**Polar metabolites of human 8988T pancreatic cancer cells (negative-ion HILIC LC-MS)**

8988T is a human pancreatic ductal adenocarcinoma cell line. Here the cells were given methyl acetate, the vehicle used to dissolve ester analogs of α-ketoglutarate, for 3 hours in medium with dialyzed serum. They were then quenched and extracted in cold 80% methanol. Polar metabolites were measured by HILIC LC-MS in negative-ion mode.

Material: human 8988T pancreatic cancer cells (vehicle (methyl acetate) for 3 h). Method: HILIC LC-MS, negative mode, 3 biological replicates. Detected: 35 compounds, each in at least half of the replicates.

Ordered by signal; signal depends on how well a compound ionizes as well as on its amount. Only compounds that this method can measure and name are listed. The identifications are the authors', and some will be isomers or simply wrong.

* Malic acid
* Lactic acid
* Taurine
* Threonine
* Glucose
* Aspartic acid
* Palmitic acid
* N-Acetylserine
* 2-Oxoglutaric acid
* cis-Aconitic acid
* Fumaric acid
* Succinic acid
* Aminoadipic acid
* Glycerol 3-phosphate
* D-2-Hydroxyglutaric acid
* Uridine
* Cystine
* UDP-glucose
* Phosphocreatine
* Glucose 6-phosphate
* Pyruvic acid
* Ureidopropionic acid
* UMP
* Carbamoylaspartic acid
* Dihydroxyacetone phosphate
* Fructose 6-phosphate
* NADH
* Xanthine
* Orotic acid
* N-Acetylglutamine
* Ribose 5-phosphate
* Allantoin
* Sedoheptulose 7-phosphate
* ADP-ribose | found in 2 of 3
* cAMP

Organic acids of central carbon metabolism dominate the top of the list, including malate, lactate, aspartate and the TCA intermediates 2-oxoglutarate, cis-aconitate, fumarate and succinate. Taurine and glucose are also abundant. Ion intensities differ in how efficiently each compound ionizes, so ranks are only a rough guide to amounts.